== Mus musculus Adamts1 A disintegrin and metalloproteinase with thrombospondin motifs 1 [P97857] ==

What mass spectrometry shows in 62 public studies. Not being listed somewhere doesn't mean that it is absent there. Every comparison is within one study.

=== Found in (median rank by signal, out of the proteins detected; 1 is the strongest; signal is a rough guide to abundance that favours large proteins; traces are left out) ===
amniotic fluid	rank 150 of 530 (1 study)
podocytes	rank 690 of 7400 (1 study)
cerebrospinal fluid	rank 320 of 1100 (7 studies, 190 to 740)
lung fibroblasts	rank 940 of 7100 (1 study)
urine	rank 580 of 1300 (2 studies, 190 to 980)
liver sinusoidal endothelial cells	rank 1800 of 6500 (1 study)
mIMCD3 cells	rank 2400 of 5400 (1 study)
3T3-L1 adipocytes	rank 1800 of 3000 (1 study)
quadriceps muscle	rank 2600 of 4000 (1 study)
skin fibroblasts	rank 3400 of 5400 (1 study)
B16-F10 cells	rank 4100 of 7400 (1 study)
ML-1 cells	rank 4100 of 7000 (1 study)
B16 cells	rank 3900 of 5600 (1 study)
NIH-3T3 cells	rank 4300 of 6800 (1 study)
kidney	rank 4300 of 6800 (1 study)
E0771 cells	rank 4200 of 6000 (1 study)
glomeruli	rank 5400 of 9700 (1 study)
cortical neurons	rank 5200 of 8600 (1 study)
kidney glomerulus	rank 5300 of 8800 (1 study)
embryonic fibroblasts	rank 5100 of 8000 (6 studies, 1000 to 6100)
BV-2 cells	rank 5300 of 8100 (1 study)

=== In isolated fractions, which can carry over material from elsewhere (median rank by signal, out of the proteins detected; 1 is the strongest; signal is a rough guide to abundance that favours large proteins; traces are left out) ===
brain endothelial cells, culture medium	rank 32 of 2000 (1 study)
Tm1 cells, culture medium	rank 65 of 940 (1 study)
dermal fibroblasts, extracellular matrix	rank 48 of 250 (1 study)
Melan-a cells, culture medium	rank 90 of 850 (1 study)
reprogrammed hepatocytes, culture medium	rank 130 of 1700 (1 study)
cancer-associated fibroblasts, culture medium	rank 190 of 3400 (1 study)
dermal microvascular endothelial cells, extracellular vesicles	rank 230 of 3300 (1 study)
keratinocytes, culture medium	rank 89 of 330 (1 study)
prostate organoids, culture medium	rank 87 of 310 (1 study)
heart, amyloid fibrils	rank 91 of 310 (1 study)
8661 pancreatic cancer cells, culture medium	rank 380 of 2600 (1 study)
MC3T3-E1 cells, matrix vesicles	rank 310 of 1600 (1 study)
B16-F10 cells, extracellular vesicles	rank 330 of 1500 (1 study)
9091 pancreatic cancer cells, culture medium	rank 700 of 2700 (1 study)
bone marrow neutrophils, neutrophil extracellular traps (Mus musculus with SFTS virus)	rank 910 of 4200 (1 study)
pancreatic cancer cells, culture medium	rank 790 of 2800 (1 study)
liver, nuclear extract	rank 1900 of 6500 (1 study)

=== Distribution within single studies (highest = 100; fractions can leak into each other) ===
fractions of 4T1 cells: motile vesicles 100, small extracellular vesicles 86, blebbisomes 41, 2800 g pellet 14, down to large extracellular vesicles 14

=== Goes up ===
secreted proteins in concentrated culture supernatant of mouse 9091 pancreatic cancer cells | trametinib plus nintedanib (3 days) vs untreated | 3.8x (n=3)
secreted proteins in concentrated culture supernatant of mouse 9091 pancreatic cancer cells | trametinib plus nintedanib (7 days) vs untreated | 4.1x (n=3)
mouse brain endothelial bEnd.3 cells | 5 uM corticosterone (24 h) vs medium control | 2.1x (n=5)
blood serum of adult male C57BL/6JCrl mice | adenine-induced chronic kidney disease vs control diet, both vehicle-treated | 1.9x (n=5)
membrane fraction of bone marrow cells from INR leukemic mice co-cultured with bone marrow endothelial cells | Compound 27 Elovl1 inhibitor (7 days) vs vehicle | 2.4x (n=3)
cultured mouse cells | corticosterone (3 h) vs DMSO, at 31 h | 3.2x (n=4)
cultured mouse cells | corticosterone (3 h) vs DMSO, at 43 h | 2.8x (n=4)
TRF2ts Trf2-/-;p53-/- mouse embryonic fibroblasts | LB100 vs control shRNA without drug, both after 3 h telomere uncapping at 37 °C | 2.1x (n=3)
kidney of male mice | ischemia-reperfusion injury vs sham, both on control diet | 6.4x (n=3)
kidney of male mice | ischemia-reperfusion injury vs sham, both on methionine-deprived diet | 2.9x (n=3)
lung tissue of mice | bleomycin-induced fibrosis at day 28 vs healthy day 0 | 1.8x (n=4)
quiescent primary lung fibroblasts from mice, grown to confluence in culture | 450 mOsm/l medium vs 350 mOsm/l control, both at 37 °C | 1.7x (n=2)
mouse embryonic fibroblast (MEF) cells | osmotic stress (sucrose 450 mosm/L, 24 h) vs control medium, both mock transfected | 12x (n=5)
mouse embryonic fibroblast (MEF) cells | osmotic stress (sucrose 450 mosm/L, 24 h) vs control medium, both Bpgm knockdown | quantified only in siBPGM osmotic (n=5)
superior mesenteric artery of 14-week-old mice | smooth muscle-specific LRP1 knockout vs wild type | quantified only in LRP1 knockout (n=4)

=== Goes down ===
conditioned medium of lethally irradiated mouse 3T3-J2 fibroblast feeder cells | low-quality vs standard-quality feeder layer, medium at 16 h | 1.7x (n=3)
amniotic fluid of mouse fetuses | day 15 vs day 13 | 1.8x (n=3)
cultured dorsal root ganglion explants of adult wild-type mice | oxaliplatin (50 uM, 48 h) vs vehicle | 2.4x (n=4)
cultured dorsal root ganglion explants of adult wild-type mice | oxaliplatin (25 uM, 48 h) vs vehicle | 1.6x (n=4)
mouse embryonic fibroblasts with wild-type eIF2α (S/S) | 200 nM halofuginone (5 h) vs untreated, in eIF2α S/S cells | 1.6x (n=2)
mouse embryonic fibroblasts with non-phosphorylatable eIF2α (S51A, A/A) | 200 nM halofuginone (5 h) vs untreated, in eIF2α A/A cells | 1.7x (n=2)
medium conditioned for 24 h by gonadal white adipose tissue adipocytes from high-fat-diet-fed mice | medium from Atg7 knockout adipocytes vs medium from wild type adipocytes, both on high-fat diet | 3x (n=4)
kidney of male mice | methionine-deprived diet vs control diet, both after ischemia-reperfusion injury | 1.8x (n=3)
peptidisc membrane protein library from liver of mice | high-fat diet with ethanol in drinking water vs untreated | 2.3x (n=3)
matrix vesicles isolated from extracellular matrix of MC3T3-E1 mouse osteoblast cultures | day 21 vs day 7 of osteogenic differentiation | 1.4x (n=3)
allograft tumors of mouse melanoma cells grown in C57BL/6 mice | Ndufs4 knockout vs non-targeting control | 1.9x (n=4)
conditioned medium of cultured pancreatic cancer cells derived from KPCP mouse tumors | BB94 vs DMSO | 2x (n=3)

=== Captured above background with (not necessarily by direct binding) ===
anti-HA pull-downs from immortalized mouse embryonic fibroblasts | LysoTag lysosome IP vs mock IP, wild-type VPS35 | 8.8x (n=6)
anti-HA pull-downs from homozygous VPS35 D620N knock-in mouse embryonic fibroblasts | LysoTag lysosome IP vs mock IP | 6.6x (n=6)

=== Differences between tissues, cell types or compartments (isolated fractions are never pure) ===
extracellular vesicles from mouse 4T1 breast cancer cells | MoVes vs large EVs | 6.3x higher (n=3)
Mus musculus nuclear extract | kidney vs liver, ZT4 | quantified only in Liver ZT4 (n=3)
Mus musculus nuclear extract | kidney vs liver, ZT7 | quantified only in Liver ZT7 (n=3)
Mus musculus membranes | lung vs liver | 2.9x lower (n=3)
Mus musculus nuclear extract | lung vs liver, ZT7 | 25x lower (n=3)
Mus musculus nuclear extract | lung vs liver, ZT10 | 21x lower (n=3)